**Mus musculus Rfxank DNA-binding protein RFXANK**

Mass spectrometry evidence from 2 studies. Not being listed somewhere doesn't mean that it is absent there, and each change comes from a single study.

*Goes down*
- CD19+ B cells sorted from lymph nodes of adult C57BL/6 mice | LPS and IL-4 (24 h) vs naive | quantified only in naive (n=3)
- B cells purified from lymph nodes of adult C57BL/6 mice | anti-CD40 + IL-4 (40 h) vs naive | quantified only in naive (n=3)

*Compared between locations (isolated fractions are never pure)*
- mouse neural stem cells | nucleus vs cytosol | 7.7x higher (n=4)